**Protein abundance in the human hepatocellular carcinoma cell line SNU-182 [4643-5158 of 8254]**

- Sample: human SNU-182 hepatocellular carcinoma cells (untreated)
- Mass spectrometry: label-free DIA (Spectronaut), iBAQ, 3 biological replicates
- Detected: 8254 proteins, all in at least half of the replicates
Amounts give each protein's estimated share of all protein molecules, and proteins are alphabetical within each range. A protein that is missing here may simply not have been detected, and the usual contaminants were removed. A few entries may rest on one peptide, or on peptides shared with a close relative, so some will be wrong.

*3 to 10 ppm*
gene	description
ABCC1	Multidrug resistance-associated protein 1
ABCD1	ATP-binding cassette sub-family D member 1
ACADS	Short-chain specific acyl-CoA dehydrogenase, mitochondrial
ACTN3	Alpha-actinin-3
AFF4	AF4/FMR2 family member 4
AGAP3	Arf-GAP with GTPase, ANK repeat and PH domain-containing protein 3
AGPAT2	1-acyl-sn-glycerol-3-phosphate acyltransferase beta
AKAP13	A-kinase anchor protein 13
ALKBH3	Alpha-ketoglutarate-dependent dioxygenase alkB homolog 3
AMOTL2	Angiomotin-like protein 2
ANAPC10	Anaphase-promoting complex subunit 10
ANAPC2	Anaphase-promoting complex subunit 2
ANAPC5	Anaphase-promoting complex subunit 5
ANKRD17	Ankyrin repeat domain-containing protein 17
ANKRD46	Ankyrin repeat domain-containing protein 46
ANKRD52	Serine/threonine-protein phosphatase 6 regulatory ankyrin repeat subunit C
ANO10	Anoctamin-10
ANO6	Anoctamin-6
ARAF	Serine/threonine-protein kinase A-Raf
ARFGEF2	Brefeldin A-inhibited guanine nucleotide-exchange protein 2
ARHGEF17	Rho guanine nucleotide exchange factor 17
ARIH2	E3 ubiquitin-protein ligase ARIH2
ARMC9	LisH domain-containing protein ARMC9
ARRB1	Beta-arrestin-1
ASCC3	Activating signal cointegrator 1 complex subunit 3
ASRGL1	Isoaspartyl peptidase/L-asparaginase
ATP9A	Probable phospholipid-transporting ATPase IIA
AURKB	Aurora kinase B
AVL9	Late secretory pathway protein AVL9 homolog
B3GLCT	Beta-1,3-glucosyltransferase
B4GAT1	Beta-1,4-glucuronyltransferase 1
BAG1	BAG family molecular chaperone regulator 1
BCL9L	B-cell CLL/lymphoma 9-like protein
BCR	Breakpoint cluster region protein
BECN1	Beclin-1
BLOC1S4	Biogenesis of lysosome-related organelles complex 1 subunit 4
BLOC1S5	Biogenesis of lysosome-related organelles complex 1 subunit 5
BOLA1	BolA-like protein 1
BORCS6	BLOC-1-related complex subunit 6
BORCS7	BLOC-1-related complex subunit 7
BRAT1	Integrator complex assembly factor BRAT1
BRD2	Bromodomain-containing protein 2
BRD8	Bromodomain-containing protein 8
BRK1	Protein BRICK1
BRMS1	Breast cancer metastasis-suppressor 1
BRPF3	Bromodomain and PHD finger-containing protein 3
BSDC1	BSD domain-containing protein 1
BTAF1	TATA-binding protein-associated factor 172
BTN2A1	Butyrophilin subfamily 2 member A1
C1orf43	Protein C1orf43
C2orf76	UPF0538 protein C2orf76
CAMK2G	Calcium/calmodulin-dependent protein kinase type II subunit gamma
CAMKK1	Calcium/calmodulin-dependent protein kinase kinase 1
CAMKK2	Calcium/calmodulin-dependent protein kinase kinase 2
CAMSAP3	Calmodulin-regulated spectrin-associated protein 3
CAND2	Cullin-associated NEDD8-dissociated protein 2
CARD19	Caspase recruitment domain-containing protein 19
CARMIL1	F-actin-uncapping protein LRRC16A
CASP1	Caspase-1
CBLL1	E3 ubiquitin-protein ligase Hakai
CCDC102A	Coiled-coil domain-containing protein 102A
CCDC90B	Coiled-coil domain-containing protein 90B, mitochondrial
CCND1	G1/S-specific cyclin-D1
CCNH	Cyclin-H
CCNY	Cyclin-Y
CD276	CD276 antigen
CDCA8	Borealin
CDK14	Cyclin-dependent kinase 14
CDK16	Cyclin-dependent kinase 16
CDK5RAP1	Mitochondrial tRNA methylthiotransferase CDK5RAP1
CDKAL1	Threonylcarbamoyladenosine tRNA methylthiotransferase
CEACAM7	Cell adhesion molecule CEACAM7
CEBPE	CCAAT/enhancer-binding protein epsilon
CEBPG	CCAAT/enhancer-binding protein gamma
CHAC2	Glutathione-specific gamma-glutamylcyclotransferase 2
CHCHD4	Mitochondrial intermembrane space import and assembly protein 40
CHD8	Chromodomain-helicase-DNA-binding protein 8
CHEK2	Serine/threonine-protein kinase Chk2
CHML	Rab proteins geranylgeranyltransferase component A 2
CHPF	Chondroitin sulfate synthase 2
CIP2A	Protein CIP2A
CLCN7	H(+)/Cl(-) exchange transporter 7
CMTM4	CKLF-like MARVEL transmembrane domain-containing protein 4
CMTM6	CKLF-like MARVEL transmembrane domain-containing protein 6
CNNM3	Metal transporter CNNM3
CNOT4	CCR4-NOT transcription complex subunit 4
CNOT8	CCR4-NOT transcription complex subunit 8
CNRIP1	CB1 cannabinoid receptor-interacting protein 1
COMMD4	COMM domain-containing protein 4
COPRS	Coordinator of PRMT5 and differentiation stimulator
COQ7	NADPH-dependent 3-demethoxyubiquinone 3-hydroxylase, mitochondrial
CORO2A	Coronin-2A
COX15	Heme A synthase COX15
COX6A1	Cytochrome c oxidase subunit 6A1, mitochondrial
CPEB4	Cytoplasmic polyadenylation element-binding protein 4
CSTF2T	Cleavage stimulation factor subunit 2 tau variant
CTDSPL2	CTD small phosphatase-like protein 2
CTH	Cystathionine gamma-lyase
CUTC	Copper homeostasis protein cutC homolog
CWF19L2	CWF19-like protein 2
CXorf38	Uncharacterized protein CXorf38
CXXC1	CXXC-type zinc finger protein 1
CYBRD1	Plasma membrane ascorbate-dependent reductase CYBRD1
CYSTM1	Cysteine-rich and transmembrane domain-containing protein 1
CYTH2	Cytohesin-2
DAAM1	Disheveled-associated activator of morphogenesis 1
DCAF6	DDB1- and CUL4-associated factor 6
DCBLD2	Discoidin, CUB and LCCL domain-containing protein 2
DCLK2	Serine/threonine-protein kinase DCLK2
DDA1	DET1- and DDB1-associated protein 1
DDX28	Probable ATP-dependent RNA helicase DDX28
DENND1A	DENN domain-containing protein 1A
DGCR8	Microprocessor complex subunit DGCR8
DGUOK	Deoxyguanosine kinase, mitochondrial
DHX35	Probable ATP-dependent RNA helicase DHX35
DHX40	Probable ATP-dependent RNA helicase DHX40
DIPK2A	Divergent protein kinase domain 2A
DLGAP4	Disks large-associated protein 4
DMD	Dystrophin
DNAJA4	DnaJ homolog subfamily A member 4
DNAJC5	DnaJ homolog subfamily C member 5
DNM1	Dynamin-1
DPY19L1	Protein C-mannosyl-transferase DPY19L1
DTNBP1	Dysbindin
DUS3L	tRNA-dihydrouridine(47) synthase [NAD(P)(+)]-like
DUSP11	RNA/RNP complex-1-interacting phosphatase
EAF1	ELL-associated factor 1
EDEM3	ER degradation-enhancing alpha-mannosidase-like protein 3
EEF1AKMT4	EEF1A lysine methyltransferase 4
EFR3A	Protein EFR3 homolog A
ELP2	Elongator complex protein 2
ELP5	Elongator complex protein 5
EML1	Echinoderm microtubule-associated protein-like 1
EML3	Echinoderm microtubule-associated protein-like 3
ENO3	Beta-enolase
ENPEP	Glutamyl aminopeptidase
ENPP4	Bis(5'-adenosyl)-triphosphatase ENPP4
EOGT	EGF domain-specific O-linked N-acetylglucosamine transferase
EPB41	Protein 4.1
EPCAM	Epithelial cell adhesion molecule
EPHA5	Ephrin type-A receptor 5
EPN3	Epsin-3
EPS8	Epidermal growth factor receptor kinase substrate 8
ERI1	3'-5' exoribonuclease 1
ERO1B	ERO1-like protein beta
EXD2	Exonuclease 3'-5' domain-containing protein 2
EXT1	Exostosin-1
F8A1	40-kDa huntingtin-associated protein
FAM107B	Protein FAM107B
FAM133B	Protein FAM133B
FAM151A	Protein FAM151A
FAM174A	Membrane protein FAM174A
FAM83D	Protein FAM83D
FBXO17	F-box only protein 17
FCHO2	F-BAR domain only protein 2
FDX1	Adrenodoxin, mitochondrial
FHOD1	FH1/FH2 domain-containing protein 1
FILIP1L	Filamin A-interacting protein 1-like
FKBP1B	Peptidyl-prolyl cis-trans isomerase FKBP1B
FLVCR1	Choline/ethanolamine transporter FLVCR1
FLYWCH1	FLYWCH-type zinc finger-containing protein 1
FNBP1	Formin-binding protein 1
FNTB	Protein farnesyltransferase subunit beta
FOSL2	Fos-related antigen 2
FOXP1	Forkhead box protein P1
FRG1	Protein FRG1
FSAF1	40S small subunit processome assembly factor 1
G6PC3	Glucose-6-phosphatase 3
GAS7	Growth arrest-specific protein 7
GATAD1	GATA zinc finger domain-containing protein 1
GATB	Glutamyl-tRNA(Gln) amidotransferase subunit B, mitochondrial
GATC	Glutamyl-tRNA(Gln) amidotransferase subunit C, mitochondrial
GATM	Glycine amidinotransferase, mitochondrial
GDAP1	Ganglioside-induced differentiation-associated protein 1
GEM	GTP-binding protein GEM
GEMIN4	Gem-associated protein 4
GGA3	ADP-ribosylation factor-binding protein GGA3
GIT2	ARF GTPase-activating protein GIT2
GK	Glycerol kinase
GLRX2	Glutaredoxin-2, mitochondrial
GNA12	Guanine nucleotide-binding protein subunit alpha-12
GNPAT	Dihydroxyacetone phosphate acyltransferase
GOLGA1	Golgin subfamily A member 1
GPATCH11	G patch domain-containing protein 11
GRAMD1A	Protein Aster-A
GSTA4	Glutathione S-transferase A4
GTF2E1	General transcription factor IIE subunit 1
GTF2E2	Transcription initiation factor IIE subunit beta
GTPBP8	GTP-binding protein 8
GXYLT1	Glucoside xylosyltransferase 1
HABP4	Intracellular hyaluronan-binding protein 4
HACD2	Very-long-chain (3R)-3-hydroxyacyl-CoA dehydratase 2
HAUS5	HAUS augmin-like complex subunit 5
HAUS6	HAUS augmin-like complex subunit 6
HDAC6	Protein deacetylase HDAC6
HEATR6	HEAT repeat-containing protein 6
HINT3	Adenosine 5'-monophosphoramidase HINT3
HIRIP3	HIRA-interacting protein 3
HLCS	Biotin--protein ligase
HLTF	Helicase-like transcription factor
HPS5	BLOC-2 complex member HPS5
HSPB6	Heat shock protein beta-6
HYI	Putative hydroxypyruvate isomerase
ICMT	Protein-S-isoprenylcysteine O-methyltransferase
INAVA	Innate immunity activator protein
INO80C	INO80 complex subunit C
INTS10	Integrator complex subunit 10
INTS11	Integrator complex subunit 11
IP6K1	Inositol hexakisphosphate kinase 1
IPO11	Importin-11
IRF2BPL	Probable E3 ubiquitin-protein ligase IRF2BPL
IRS1	Insulin receptor substrate 1
ISCA1	Iron-sulfur cluster assembly 1 homolog, mitochondrial
ISLR	Immunoglobulin superfamily containing leucine-rich repeat protein
KATNAL1	Katanin p60 ATPase-containing subunit A-like 1
KBTBD2	Kelch repeat and BTB domain-containing protein 2
KDM2A	Lysine-specific demethylase 2A
KEAP1	Kelch-like ECH-associated protein 1
KIDINS220	Kinase D-interacting substrate of 220 kDa
KIF15	Kinesin-like protein KIF15
KIF1B	Kinesin-like protein KIF1B
KIFC3	Kinesin-like protein KIFC3
KLHL9	Kelch-like protein 9
KMT2E	Inactive histone-lysine N-methyltransferase 2E
KNL1	Outer kinetochore KNL1 complex subunit KNL1
LDAH	Lipid droplet-associated hydrolase
LIN28B	Protein lin-28 homolog B
LIPA	Lysosomal acid lipase/cholesteryl ester hydrolase
LONP2	Lon protease homolog 2, peroxisomal
LOXL2	Lysyl oxidase homolog 2
LPCAT4	Lysophospholipid acyltransferase LPCAT4
LRSAM1	E3 ubiquitin-protein ligase LRSAM1
LYN	Tyrosine-protein kinase Lyn
MAEA	E3 ubiquitin-protein transferase MAEA
MAN2A1	Alpha-mannosidase 2
MAP3K2	Mitogen-activated protein kinase kinase kinase 2
MAP4K3	Mitogen-activated protein kinase kinase kinase kinase 3
MAPK10	Mitogen-activated protein kinase 10
MAPK8IP3	C-Jun-amino-terminal kinase-interacting protein 3
MAPT	Microtubule-associated protein tau
MCEE	Methylmalonyl-CoA epimerase, mitochondrial
MCL1	Induced myeloid leukemia cell differentiation protein Mcl-1
MED11	Mediator of RNA polymerase II transcription subunit 11
MED24	Mediator of RNA polymerase II transcription subunit 24
MED27	Mediator of RNA polymerase II transcription subunit 27
MED6	Mediator of RNA polymerase II transcription subunit 6
METTL13	eEF1A lysine and N-terminal methyltransferase
METTL26	Methyltransferase-like 26
MGAT5	Alpha-1,6-mannosylglycoprotein 6-beta-N-acetylglucosaminyltransferase A
MIA2	Melanoma inhibitory activity protein 2
MICAL2	[F-actin]-monooxygenase MICAL2
MICAL3	[F-actin]-monooxygenase MICAL3
MICALL1	MICAL-like protein 1
MICU2	Calcium uptake protein 2, mitochondrial
MIF4GD	MIF4G domain-containing protein
MINDY3	Ubiquitin carboxyl-terminal hydrolase MINDY-3
MLKL	Mixed lineage kinase domain-like protein
MLLT11	Protein AF1q
MME	Neprilysin
MORC2	ATPase MORC2
MORC3	MORC family CW-type zinc finger protein 3
MPC1	Mitochondrial pyruvate carrier 1
MPDZ	Multiple PDZ domain protein
MPPED2	Metallophosphoesterase MPPED2
MRAS	Ras-related protein M-Ras
MRM1	rRNA methyltransferase 1, mitochondrial
MRPL51	Large ribosomal subunit protein mL51
MSRA	Mitochondrial peptide methionine sulfoxide reductase
MTARC2	Mitochondrial amidoxime reducing component 2
MTCL2	Microtubule cross-linking factor 2
MTERF3	Transcription termination factor 3, mitochondrial
MTG2	Mitochondrial ribosome-associated GTPase 2
MTMR12	Myotubularin-related protein 12
MTMR14	Phosphatidylinositol-3,5-bisphosphate 3-phosphatase MTMR14
MTRR	Methionine synthase reductase
MTX3	Metaxin-3
MYO9B	Unconventional myosin-IXb
NADSYN1	Glutamine-dependent NAD(+) synthetase
NAGA	Alpha-N-acetylgalactosaminidase
NAGLU	Alpha-N-acetylglucosaminidase
NCBP2AS2	Protein NCBP2AS2
NDUFA1	NADH dehydrogenase [ubiquinone] 1 alpha subcomplex subunit 1
NFIA	Nuclear factor 1 A-type
NFIB	Nuclear factor 1 B-type
NFKBIB	NF-kappa-B inhibitor beta
NHSL3	NHS-like protein 3
NKTR	NK-tumor recognition protein
NOM1	Nucleolar MIF4G domain-containing protein 1
NOP9	Nucleolar protein 9
NOTCH2	Neurogenic locus notch homolog protein 2
NQO2	Ribosyldihydronicotinamide dehydrogenase [quinone]
NR3C1	Glucocorticoid receptor
NRBF2	Nuclear receptor-binding factor 2
NSMCE2	E3 SUMO-protein ligase NSE2
NSRP1	Nuclear speckle splicing regulatory protein 1
NTAQ1	Protein N-terminal glutamine amidohydrolase
NUP188	Nucleoporin NUP188
NUP42	Nucleoporin NUP42
OGFOD3	2-oxoglutarate and iron-dependent oxygenase domain-containing protein 3
OSBPL10	Oxysterol-binding protein-related protein 10
OSBPL11	Oxysterol-binding protein-related protein 11
OSCP1	Protein OSCP1
OTUD7B	OTU domain-containing protein 7B
OXNAD1	Oxidoreductase NAD-binding domain-containing protein 1
PARD3	Partitioning defective 3 homolog
PARL	Presenilin-associated rhomboid-like protein, mitochondrial
PARP4	Protein mono-ADP-ribosyltransferase PARP4
PAX6	Paired box protein Pax-6
PCIF1	mRNA (2'-O-methyladenosine-N(6)-)-methyltransferase
PCK1	Phosphoenolpyruvate carboxykinase, cytosolic [GTP]
PCYOX1L	Prenylcysteine oxidase 1-like
PDCD2	Programmed cell death protein 2
PDGFRB	Platelet-derived growth factor receptor beta
PEX19	Peroxisomal biogenesis factor 19
PEX3	Peroxisomal biogenesis factor 3
PEX5	Peroxisomal targeting signal 1 receptor
PGGT1B	Geranylgeranyl transferase type-1 subunit beta
PGPEP1	Pyroglutamyl-peptidase 1
PGS1	CDP-diacylglycerol--glycerol-3-phosphate 3-phosphatidyltransferase, mitochondrial
PHACTR4	Phosphatase and actin regulator 4
PHF23	PHD finger protein 23
PHLDB1	Pleckstrin homology-like domain family B member 1
PIP4P1	Type 1 phosphatidylinositol 4,5-bisphosphate 4-phosphatase
PITPNM1	Membrane-associated phosphatidylinositol transfer protein 1
PKP4	Plakophilin-4
PLAUR	Urokinase plasminogen activator surface receptor
PLEKHA1	Pleckstrin homology domain-containing family A member 1
PLEKHA2	Pleckstrin homology domain-containing family A member 2
PLEKHA3	Pleckstrin homology domain-containing family A member 3
PLEKHG2	Pleckstrin homology domain-containing family G member 2
PLEKHO2	Pleckstrin homology domain-containing family O member 2
PLPP6	Polyisoprenoid diphosphate/phosphate phosphohydrolase PLPP6
PLXNA1	Plexin-A1
PLXND1	Plexin-D1
PNMA1	Paraneoplastic antigen Ma1
POLB	DNA polymerase beta
POLD3	DNA polymerase delta subunit 3
POLR1F	DNA-directed RNA polymerase I subunit RPA43
POLR2M	DNA-directed RNA polymerase II subunit GRINL1A
POLR3B	DNA-directed RNA polymerase III subunit RPC2
PPCDC	Phosphopantothenoylcysteine decarboxylase
PPP1R9B	Neurabin-2
PRKAR1B	cAMP-dependent protein kinase type I-beta regulatory subunit
PRKAR2B	cAMP-dependent protein kinase type II-beta regulatory subunit
PRKD2	Serine/threonine-protein kinase D2
PRNP	Major prion protein
PRORP	Mitochondrial ribonuclease P catalytic subunit
PRSS23	Serine protease 23
PSTPIP2	Proline-serine-threonine phosphatase-interacting protein 2
PTDSS2	Phosphatidylserine synthase 2
PTEN	Phosphatidylinositol 3,4,5-trisphosphate 3-phosphatase and dual-specificity protein phosphatase PTEN
PTPRA	Receptor-type tyrosine-protein phosphatase alpha
PTPRE	Receptor-type tyrosine-protein phosphatase epsilon
PYGM	Glycogen phosphorylase, muscle form
QNG1	Queuosine 5'-phosphate N-glycosylase/hydrolase
QRSL1	Glutamyl-tRNA(Gln) amidotransferase subunit A, mitochondrial
RAB11FIP4	Rab11 family-interacting protein 4
RAB33B	Ras-related protein Rab-33B
RABEP1	Rab GTPase-binding effector protein 1
RABGEF1	Rab5 GDP/GTP exchange factor
RAC3	Ras-related C3 botulinum toxin substrate 3
RACGAP1	Rac GTPase-activating protein 1
RALGAPB	Ral GTPase-activating protein subunit beta
RBM15B	Putative RNA-binding protein 15B
RBM33	RNA-binding protein 33
RBM45	RNA-binding protein 45
RBPMS	RNA-binding protein with multiple splicing
RBSN	Rabenosyn-5
REEP4	Receptor expression-enhancing protein 4
REEP6	Receptor expression-enhancing protein 6
REL	Proto-oncogene c-Rel
RFLNB	Refilin-B
RHBDF1	Inactive rhomboid protein 1
RICTOR	Rapamycin-insensitive companion of mTOR
RIOX1	Ribosomal oxygenase 1
RNASEH1	Ribonuclease H1
RNF126	E3 ubiquitin-protein ligase RNF126
RPAIN	RPA-interacting protein
RPF1	Ribosome production factor 1
RSRC1	Serine/Arginine-related protein 53
RWDD1	RWD domain-containing protein 1
SAP130	Histone deacetylase complex subunit SAP130
SCAF1	Splicing factor, arginine/serine-rich 19
SCAF11	Protein SCAF11
SDF2	Stromal cell-derived factor 2
SEC14L1	SEC14-like protein 1
SELENOS	Selenoprotein S
SERPINF1	Pigment epithelium-derived factor
SESTD1	SEC14 domain and spectrin repeat-containing protein 1
SFRP1	Secreted frizzled-related protein 1
SFXN4	Sideroflexin-4
SIRT1	NAD-dependent protein deacetylase sirtuin-1
SLBP	Histone RNA hairpin-binding protein
SLC25A18	Mitochondrial glutamate carrier 2
SLC25A32	Solute carrier family 25 member 32
SLC27A3	Long-chain fatty acid transport protein 3
SLC35A2	UDP-galactose translocator
SLC35E1	Solute carrier family 35 member E1
SLC39A14	Metal cation symporter ZIP14
SLU7	Pre-mRNA-splicing factor SLU7
SMAD4	Mothers against decapentaplegic homolog 4
SMARCAD1	SWI/SNF-related matrix-associated actin-dependent regulator of chromatin subfamily A containing DEAD/H box 1
SMG8	Nonsense-mediated mRNA decay factor SMG8
SMIM1	Small integral membrane protein 1
SMPD1	Sphingomyelin phosphodiesterase
SNIP1	Smad nuclear-interacting protein 1
SNX33	Sorting nexin-33
SOAT1	Sterol O-acyltransferase 1
SP100	Nuclear autoantigen Sp-100
SPG21	Maspardin
SPICE1	Spindle and centriole-associated protein 1
SPINT2	Kunitz-type protease inhibitor 2
SPTY2D1	Protein SPT2 homolog
SRGAP2	SLIT-ROBO Rho GTPase-activating protein 2
STAMBPL1	AMSH-like protease
STAT5A	Signal transducer and activator of transcription 5A
STK17B	Serine/threonine-protein kinase 17B
STK38L	Serine/threonine-protein kinase 38-like
STUB1	E3 ubiquitin-protein ligase CHIP
SUFU	Suppressor of fused homolog
SUGCT	Succinyl-CoA:glutarate CoA-transferase
SUMO3	Small ubiquitin-related modifier 3
SUPT7L	STAGA complex 65 subunit gamma
SUZ12	Polycomb protein SUZ12
SVIL	Supervillin
SYNC	Syncoilin
SYNJ1	Synaptojanin-1
SYT1	Synaptotagmin-1
TAB3	TGF-beta-activated kinase 1 and MAP3K7-binding protein 3
TADA3	Transcriptional adapter 3
TAF15	TATA-binding protein-associated factor 2N
TAF4	Transcription initiation factor TFIID subunit 4
TAF4B	Transcription initiation factor TFIID subunit 4B
TANC1	Protein TANC1
TAX1BP1	Tax1-binding protein 1
TBC1D20	TBC1 domain family member 20
TBL1X	F-box-like/WD repeat-containing protein TBL1X
TCEAL1	Transcription elongation factor A protein-like 1
TDG	G/T mismatch-specific thymine DNA glycosylase
TDP2	Tyrosyl-DNA phosphodiesterase 2
TDRD3	Tudor domain-containing protein 3
TGOLN2	Trans-Golgi network integral membrane protein 2
TIMM10B	Mitochondrial import inner membrane translocase subunit Tim10 B
TIMM17A	Mitochondrial import inner membrane translocase subunit Tim17-A
TIMMDC1	Complex I assembly factor TIMMDC1, mitochondrial
TIMP1	Metalloproteinase inhibitor 1
TINAGL1	Tubulointerstitial nephritis antigen-like
TJAP1	Tight junction-associated protein 1
TK2	Thymidine kinase 2, mitochondrial
TLE3	Transducin-like enhancer protein 3
TM9SF1	Transmembrane 9 superfamily member 1
TMEM177	Transmembrane protein 177
TMEM245	Transmembrane protein 245
TMEM254	Transmembrane protein 254
TMEM41A	Transmembrane protein 41A
TNPO2	Transportin-2
TPCN1	Two pore channel protein 1
TPST1	Protein-tyrosine sulfotransferase 1
TRAPPC12	Trafficking protein particle complex subunit 12
TRAPPC8	Trafficking protein particle complex subunit 8
TRIM2	Tripartite motif-containing protein 2
TRIM26	Tripartite motif-containing protein 26
TRIO	Triple functional domain protein
TRIOBP	TRIO and F-actin-binding protein
TRIQK	Triple QxxK/R motif-containing protein
TRNAU1AP	tRNA selenocysteine 1-associated protein 1
TRPT1	tRNA 2'-phosphotransferase 1
TSEN2	tRNA-splicing endonuclease subunit Sen2
TSEN54	tRNA-splicing endonuclease subunit Sen54
TSPAN14	Tetraspanin-14
TSPAN6	Tetraspanin-6
TTI1	TELO2-interacting protein 1 homolog
TVP23B	Golgi apparatus membrane protein TVP23 homolog B
TWSG1	Twisted gastrulation protein homolog 1
TXN2	Thioredoxin, mitochondrial
UBQLN4	Ubiquilin-4
UBR7	Putative E3 ubiquitin-protein ligase UBR7
UFSP2	Ufm1-specific protease 2
UGGT2	UDP-glucose:glycoprotein glucosyltransferase 2
UHRF1	E3 ubiquitin-protein ligase UHRF1
UNC119	Protein unc-119 homolog A
UPF2	Regulator of nonsense transcripts 2
URGCP	Up-regulator of cell proliferation
URM1	Ubiquitin-related modifier 1
USP19	Ubiquitin carboxyl-terminal hydrolase 19
UXS1	UDP-glucuronic acid decarboxylase 1
VCAN	Versican core protein
VIPAS39	Spermatogenesis-defective protein 39 homolog
VMP1	Vacuole membrane protein 1
VPS13C	Intermembrane lipid transfer protein VPS13C
VPS35L	VPS35 endosomal protein-sorting factor-like
VTI1A	Vesicle transport through interaction with t-SNAREs homolog 1A
WAPL	Wings apart-like protein homolog
WARS2	Tryptophan--tRNA ligase, mitochondrial
WDR4	tRNA (guanine-N(7)-)-methyltransferase non-catalytic subunit WDR4
WDR41	WD repeat-containing protein 41
WDR73	Integrator complex assembly factor WDR73
WDR91	WD repeat-containing protein 91
WNT5A	Protein Wnt-5a
XPA	DNA repair protein complementing XP-A cells
XPO7	Exportin-7
YEATS4	YEATS domain-containing protein 4
YPEL5	Protein yippee-like 5
ZC2HC1A	Zinc finger C2HC domain-containing protein 1A
ZC3HAV1L	Zinc finger CCCH-type antiviral protein 1-like
ZDHHC17	Palmitoyltransferase ZDHHC17
ZFAND6	AN1-type zinc finger protein 6
ZFTRAF1	Zinc finger TRAF-type-containing protein 1
ZFYVE19	Abscission/NoCut checkpoint regulator
ZNF148	Zinc finger protein 148
ZNF24	Zinc finger protein 24
ZNF451	E3 SUMO-protein ligase ZNF451
ZNF668	Zinc finger protein 668
ZNF740	Zinc finger protein 740
ZNHIT2	Zinc finger HIT domain-containing protein 2
ZNHIT6	Box C/D snoRNA protein 1